## DCP2 – m7GpppN-mRNA hydrolase in Homo sapiens [Q8IU60]

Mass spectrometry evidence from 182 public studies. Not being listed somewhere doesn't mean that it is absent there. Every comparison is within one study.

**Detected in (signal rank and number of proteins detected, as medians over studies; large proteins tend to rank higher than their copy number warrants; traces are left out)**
- JJN-3 cells  #2500 of 8400 (1 study)
- LM2 cells  #2600 of 7400 (1 study)
- lymphoma cell lines  #3100 of 9100 (1 study)
- T2 cells  #2200 of 4700 (1 study)
- MOLT-4 cells  #2500 of 5600 (2 studies, 2100 to 2900)
- NALM-6 cells  #3000 of 8100 (1 study)
- THP-1 macrophages (Homo sapiens with Vaccinia virus)  #3000 of 7200 (1 study)
- THP-1 macrophages  #3000 of 7100 (1 study)
- LP-1 cells  #3200 of 8100 (1 study)
- TEX cells  #3100 of 6800 (1 study)
- NT2-D1 cells  #2700 of 4800 (1 study)
- HL-60 cells  #2600 of 4500 (2 studies, 2300 to 3000)
- telencephalic organoids  #3000 of 5900 (1 study)
- K562 cells  #3400 of 7300 (13 studies, middle half 3100 to 3800)
- 22Rv1 cells  #3500 of 7300 (1 study)
- T-ALL cells  #3600 of 7500 (1 study)
- AML cells  #3100 of 5700 (1 study)
- MOLM-13 cells  #3500 of 6600 (2 studies, 1600 to 5300)
- MM.1S cells  #4000 of 8300 (1 study)
- MIA PaCa-2 cells  #3600 of 6500 (2 studies, 3400 to 3700)
- embryoid bodies  #4300 of 9500 (1 study)
- SEM cells  #4000 of 8100 (1 study)
- RC-K8 cells  #3900 of 7800 (1 study)
- neural progenitor cells  #3600 of 6700 (2 studies, 3500 to 3800)
- neurons  #3400 of 5800 (1 study)
- HEK293T cells  #4000 of 8000 (10 studies, middle half 3800 to 5000)
- iPSC-derived neurons  #4100 of 8100 (3 studies, 3100 to 4400)
- pluripotent stem cells  #3500 of 5600 (1 study)
- D283 Med cells  #4500 of 9600 (1 study)
- T-REx-293 cells  #4400 of 8900 (1 study)
- double-positive cells  #3600 of 5800 (1 study)
- embryonic stem cells  #4300 of 8300 (2 studies, 3800 to 4700)
- H460 cells  #3900 of 6500 (1 study)
- Jurkat cells  #4100 of 7500 (7 studies, 2200 to 5000)
- T47D cells  #3300 of 4800 (1 study)
- SH-SY5Y cells  #4700 of 9400 (3 studies, 4600 to 5600)
- glioblastoma cells  #4100 of 7200 (1 study)
- OCI-Ly1 cells  #4300 of 7900 (1 study)
- Flp-In 293 cells  #4300 of 7700 (1 study)
- THP-1 cells  #3800 of 6100 (6 studies, 930 to 4200)
- HEK293 Flp-In cells  #4500 of 8400 (1 study)
- NCI-H929 cells  #4500 of 8500 (1 study)
- induced pluripotent stem cells  #4400 of 8000 (7 studies, 3200 to 5400)
- HEK293 cells  #4300 of 7300 (21 studies, middle half 3700 to 4700)
- trophectoderm-like cells  #4700 of 8600 (1 study)
- PLB-985 cells  #3900 of 5900 (1 study)
- U937 cells  #4200 of 6800 (2 studies, 4000 to 4400)
- HMy2.C1R cells  #4500 of 7700 (1 study)
- Ramos cells  #4300 of 6800 (1 study)
- CD4+ T cells  #4500 of 7700 (2 studies, 4400 to 4700)
- OPM-2 cells  #4700 of 8100 (1 study)
- MEL202 R625G-DEG cells  #4700 of 7900 (1 study)
- Kasumi-1 cells  #4100 of 5900 (1 study)
- iPSC-derived cardiomyocytes  #4900 of 8600 (2 studies, 4400 to 5500)
- 293T cells  #4600 of 7600 (1 study)
- Merkel cell carcinoma xenograft tumor (Homo sapiens with Mus musculus)  #5500 of 11000 (1 study)
- PANC-1 cells  #5000 of 8600 (1 study)
- BT-474 cells  #4600 of 7300 (2 studies, 3300 to 5800)
- endothelial colony forming cells  #4900 of 8300 (1 study)
- 293T cells (Homo sapiens with Severe acute respiratory syndrome coronavirus 2)  #4700 of 7600 (1 study)
- LNCaP cells  #4700 of 7600 (2 studies, 4200 to 5100)
- GSC456 glioblastoma stem cells  #4500 of 7000 (1 study)
- medulloblastoma  #4900 of 8200 (1 study)
- A549 cells (Homo sapiens with Influenza A virus)  #5000 of 8600 (1 study)
- OCI-AML2 cells  #4200 of 6100 (1 study)
- Huh7 cells (Homo sapiens with MERS coronavirus)  #4500 of 6900 (1 study)
- medulloblastoma tumor  #5000 of 8300 (1 study)
- Calu-3 cells (Homo sapiens with Severe acute respiratory syndrome coronavirus 2)  #4700 of 7400 (1 study)
- KM12 cells  #4500 of 6700 (1 study)
- U2OS cells  #5000 of 8000 (4 studies, 4200 to 6600)
- MCF7 cells  #4900 of 7800 (3 studies, 4800 to 5400)
- HAP1 cells  #4900 of 7600 (5 studies, 3700 to 5000)
- Huh7 cells  #5000 of 8200 (5 studies, 4400 to 6100)
- MCF7 and T47D cells  #4800 of 7400 (1 study)
- Hep3B2.1-7 cells  #4600 of 6600 (1 study)
- HFFF-TERT fibroblasts (Homo sapiens with Human betaherpesvirus 5)  #5000 of 7800 (1 study)
- QBI-293 cells  #4700 of 7000 (1 study)
- MAST109 cells  #5300 of 8700 (1 study)
- fibroblasts (Homo sapiens with Murine respirovirus)  #4900 of 7300 (1 study)
- SW620 cells  #4700 of 6800 (1 study)
- SNU-C5 cells  #5100 of 8000 (1 study)
- Mast97 cells  #5300 of 8700 (1 study)
- A2780 cells  #5000 of 7600 (2 studies, 4600 to 5400)
- HT-29 cells  #5200 of 8300 (2 studies, 5100 to 5400)
- SNU-C5 cells (Homo sapiens with Escherichia coli)  #5500 of 9100 (1 study)
- Huh7 cells (Homo sapiens with Severe acute respiratory syndrome coronavirus 2)  #5000 of 7600 (1 study)
- fibroblasts  #4900 of 7300 (1 study)
- HepG2 cells  #5300 of 8200 (6 studies, 4700 to 6000)
- KCNR cells  #5500 of 8700 (1 study)
- hTERT RPE-1 cells  #5000 of 7100 (1 study)
- Caco-2 cells (Homo sapiens with Severe acute respiratory syndrome coronavirus 2)  #5100 of 7400 (1 study)
- Caco-2 cells  #5100 of 7400 (1 study)
- MDA-MB-231 cells  #5700 of 9300 (4 studies, 3000 to 6400)
- BT-549 cells  #5200 of 7500 (1 study)
- Flp-In T-REx 293 cells  #5500 of 8300 (1 study)
- A375 cells  #5700 of 8600 (2 studies, 5600 to 5700)
- HCT116 cells  #5800 of 9000 (3 studies, 4900 to 6700)
- SK-MEL-28 cells  #6400 of 11000 (1 study)
- mobilized peripheral blood CD34+ cells  #5600 of 8300 (1 study)
- leukemic stem/progenitor cells  #5400 of 7800 (1 study)
- iPSC-derived macrophages  #5900 of 9100 (1 study)
- SW480 cells  #5600 of 8200 (2 studies, 5500 to 5700)
- MDA-MB-468 cells  #6500 of 11000 (1 study)
- prostate cancer cells  #6200 of 9600 (1 study)
- LPS141 cells  #5700 of 8200 (1 study)
- NCI-H660 cells  #6100 of 9500 (1 study)
- PC-3 cells  #6000 of 9000 (1 study)
- 1321N1 cells  #6700 of 11000 (1 study)
- colorectal tumor  #6800 of 10000 (1 study)
- LS180 cells  #7400 of 11000 (1 study)

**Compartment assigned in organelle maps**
- nucleus  NCI-H1975 cells, NCI-H2009 cells, NCI-H727 cells, U2OS cells, THP-1 cells
- high-density nucleosol, including ribosome  HCC827 cells, MCF7 cells, NCI-H322 cells, U251 cells

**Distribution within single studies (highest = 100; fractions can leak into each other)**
- Jurkat cells 100, HEK293T cells 91, SK-N-AS cells 28, CAL-33 cells 25
- HEK293T cells 100, U2OS cells 63, HCT116 cells 44, RPE1 cells 32
- Jurkat cells 100, K562 cells 65, HEK293 cells 60, LNCaP cells 22, down to A549 cells 7

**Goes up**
- 22Rv1 prostate cancer cells vs benign RWPE-1 cells, both in MEM — human 22Rv1 prostate cancer cells vs human RWPE-1 benign prostate epithelial cells — 1.9-fold (n=3)
- CR-1-31-B (10 nM, 36 h) vs DMSO — human A375 melanoma cells — 1.5-fold (n=4)
- EBV infection (4 days) vs uninfected — primary B cells isolated from human peripheral blood and cultured — 1.5-fold (n=3)
- EBV infection (7 days) vs uninfected — primary B cells isolated from human peripheral blood and cultured — 1.6-fold (n=3)
- EBV infection (14 days) vs uninfected — primary B cells isolated from human peripheral blood and cultured — 1.5-fold (n=3)
- CD44 siRNA knockdown vs control — human BT-20 breast cancer cells — 1.4-fold (n=3)
- iPSC 201B7 vs parental dermal fibroblasts — human induced pluripotent stem cells 201B7 vs human dermal fibroblasts HDF1388 in culture — quantified only in iPSC (n=3)
- differentiation day 3 (72 h) vs proliferating myoblasts (day -1) — immortalized human KM155C25 skeletal muscle satellite cells — 1.6-fold (n=3)
- differentiation day 4 (96 h) vs proliferating myoblasts (day -1) — immortalized human KM155C25 skeletal muscle satellite cells — 2.3-fold (n=3)
- LNCaP prostate cancer cells vs benign RWPE-1 cells, both in MEM — human LNCaP prostate cancer cells vs human RWPE-1 benign prostate epithelial cells — 2-fold (n=3)
- tamoxifen-resistant (TAMR) vs parental, both serum-starved and unstimulated — human MCF7 breast cancer cells — 1.5-fold (n=3)
- 5 uM brequinar (7 days) vs DMSO — human PaTu-8902 pancreatic cancer cells — 2.1-fold (n=3)
- 10 µM TBBPA vs DMSO (8 days) — in vitro differentiated human SGBS adipocytes — 1.6-fold (n=4)
- H2O2 (5 min) vs untreated — chromatin fraction of human U2OS cells — 3.4-fold (n=4)
- H2O2 (20 min) vs untreated — chromatin fraction of human U2OS cells — 3.4-fold (n=4)
- H2O2 (60 min) vs untreated — chromatin fraction of human U2OS cells — 2.8-fold (n=4)

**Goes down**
- bleomycin (60 ug/mL, 72 h) vs DMSO control — human A549 lung adenocarcinoma cells — 1.6-fold (n=5)
- STM METTL3 inhibitor vs DMSO — cultured human cells — 1.5-fold (n=4)
- YRDC knockdown vs control knockdown, both in high threonine medium — human GSC456 glioblastoma stem cells — 1.6-fold (n=4)
- 10 µM DUBTAC A1 (48 h) vs DMSO — human Huh7 cells — 1.7-fold (n=3)
- day 1 vs day 0 of neuronal differentiation — H9 human embryonic stem cells differentiating into induced neurons by NGN2 induction — 1.4-fold (n=2)
- day 2 vs day 0 of neuronal differentiation — H9 human embryonic stem cells differentiating into induced neurons by NGN2 induction — 1.4-fold (n=2)
- day 4 vs day 0 of neuronal differentiation — H9 human embryonic stem cells differentiating into induced neurons by NGN2 induction — 1.8-fold (n=2)
- day 6 vs day 0 of neuronal differentiation — H9 human embryonic stem cells differentiating into induced neurons by NGN2 induction — 2.2-fold (n=2); this study has 4 more such comparisons
- day 17 of differentiation vs day 0 — human induced pluripotent stem cells differentiated into keratinocytes in culture — 1.7-fold (n=5)
- day 3 of neuronal differentiation vs undifferentiated iPSCs — human KOLF2.1J iPSCs differentiated into neurons in culture — 1.5-fold (n=5)
- day 7 of neuronal differentiation vs undifferentiated iPSCs — human KOLF2.1J iPSCs differentiated into neurons in culture — 2-fold (n=5)
- day 10 of neuronal differentiation vs undifferentiated iPSCs — human KOLF2.1J iPSCs differentiated into neurons in culture — 1.7-fold (n=5)
- day 14 of neuronal differentiation vs undifferentiated iPSCs — human KOLF2.1J iPSCs differentiated into neurons in culture — 1.7-fold (n=5); this study has 2 more such comparisons
- day 5 vs day 0 of doxycycline-induced NGN3 differentiation — human NGN3-inducible iPSC-derived neurons (NGN3m line) differentiated in culture — quantified only in Day 0 (n=3)
- day 5 vs day 3 of doxycycline-induced NGN3 differentiation — human NGN3-inducible iPSC-derived neurons (NGN3m line) differentiated in culture — quantified only in Day 3 (n=3)
- day 7 of differentiation vs day 0 iPSCs — human Ff-I01 iPSCs differentiated into hepatocyte-like cells in 2D culture — 1.5-fold (n=3)
- day 9 of differentiation vs day 0 iPSCs — human Ff-I01 iPSCs differentiated into hepatocyte-like cells in 2D culture — 1.5-fold (n=3)
- day 11 of differentiation vs day 0 iPSCs — human Ff-I01 iPSCs differentiated into hepatocyte-like cells in 2D culture — 1.6-fold (n=3)
- day 13 of differentiation vs day 0 iPSCs — human Ff-I01 iPSCs differentiated into hepatocyte-like cells in 2D culture — 2.1-fold (n=3); this study has 2 more such comparisons
- heat shock (2 h recovery) vs mock shock — NP-40-soluble proteins of human K562 cells — 1.3-fold (n=3)
- palbociclib (7 days) vs DMSO, in serum-containing medium — human MDA-MB-231 breast cancer cells — 1.3-fold (n=2)
- radioresistant vs parental (radiosensitive) — human MDA-MB-231 triple-negative breast cancer cells — 4.4-fold (n=3)
- doxycycline-induced CDS2 knockout vs DMSO vehicle — human OMM2.5 uveal melanoma cells expressing Cas9 with a doxycycline-inducible CDS2 sgRNA — 1.4-fold (n=3)
- enlarged cells vs contact-inhibited cells, both in palbociclib for 6 days — human RPE1 cells arrested in G1 with palbociclib — 1.5-fold (n=3)

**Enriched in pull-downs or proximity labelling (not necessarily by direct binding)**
- RNA1.2 sense probe vs antisense probe — lncRNA RAP-MS pull-downs from human foreskin fibroblasts lytically infected with HCMV Toledo — quantified only in RNA1.2 sense (n=2)
- RNA4.9 sense probe vs antisense probe — lncRNA RAP-MS pull-downs from human foreskin fibroblasts lytically infected with HCMV Toledo — quantified only in RNA4.9 sense (n=2)
- wild-type TTP-APEX2 pull-down vs GFP-APEX2 pull-down — streptavidin pull-downs of APEX2-labelled proteins from human HEK293 cells expressing APEX2-fused constructs — 4.6-fold (n=3)
- TwinStrep-AMPK alpha1 pull-down vs vector control pull-down — Strep affinity pull-downs from human HEK293T cells — 6.6-fold (n=3)
- wild-type TTP-APEX2 pull-down vs GFP-APEX2 control — streptavidin pull-downs of APEX2-labelled proteins from doxycycline-induced human HEK293T cells expressing APEX2 fusion constructs — 3.9-fold (n=3)

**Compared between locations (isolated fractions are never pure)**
- nucleus vs cytosol, resting cells — Homo sapiens CD4+ T cells — 4.9-fold higher (n=3)

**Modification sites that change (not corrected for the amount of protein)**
- S228 and/or S229 and/or S231 phosphorylation (H0Y9T5): 10 µM ALGERNON (72 h) vs untreated — human U251 glioblastoma cells — 2.4-fold lower (n=4)
- S284 phosphorylation (Q8IU60): 30 min anti-IgM stimulation vs unstimulated, both with DMSO solvent — human BL-2 Burkitt lymphoma cells — 1.6-fold lower (n=2)
- S284 phosphorylation (Q8IU60): 10% serum (10 min) vs untreated — human DLD-1 cells — 1.5-fold lower (n=4)
- S284 phosphorylation (Q8IU60): 10% serum (10 min) vs untreated — human HaCaT cells — 1.6-fold lower (n=4)
- S284 phosphorylation (Q8IU60): MRTX1257 (24 h) vs DMSO — human MIA PaCa-2 pancreatic cancer cells — 1.4-fold lower (n=4)
- S311 phosphorylation (H0Y9T5): 10 µM ALGERNON (72 h) vs untreated — human U251 glioblastoma cells — 1.7-fold higher (n=4)
- S329 phosphorylation (Q8IU60): 30 min anti-IgM stimulation vs unstimulated, both with DMSO solvent — human BL-2 Burkitt lymphoma cells — 2.3-fold lower (n=2)
- S329 phosphorylation (Q8IU60): MRTX1257 (24 h) vs DMSO — human NCI-H358 lung cancer cells — 1.7-fold lower (n=4)
- S329 phosphorylation (Q8IU60): MRTX1257 (24 h) vs DMSO — human MIA PaCa-2 pancreatic cancer cells — 2.4-fold lower (n=4)
- S329 phosphorylation (Q8IU60): USP7 inhibitor (2 h) vs untreated — human retinal pigment epithelial cells — 1.9-fold higher (n=3)
- S329 phosphorylation (Q8IU60): USP7 inhibitor (4 h) vs untreated — human retinal pigment epithelial cells — 2.6-fold higher (n=2)
- S329 phosphorylation (Q8IU60): okadaic acid vs untreated — human retinal pigment epithelial cells — 1.7-fold higher (n=3)
- S329 phosphorylation (Q8IU60): 4 days vs 0 min of differentiation — human pluripotent stem cells differentiating into cerebral organoids — 1.5-fold lower (n=4)
- S329 phosphorylation (Q8IU60): 8 days vs 0 min of differentiation — human pluripotent stem cells differentiating into cerebral organoids — 1.7-fold lower (n=4)
- S329 phosphorylation (Q8IU60): MRTX1257 (24 h) vs DMSO — human SW837 colorectal cancer cells — 1.9-fold lower (n=4)
- S347 phosphorylation (Q8IU60): 30 min anti-IgM stimulation vs unstimulated, both with DMSO solvent — human BL-2 Burkitt lymphoma cells — 2.8-fold lower (n=2)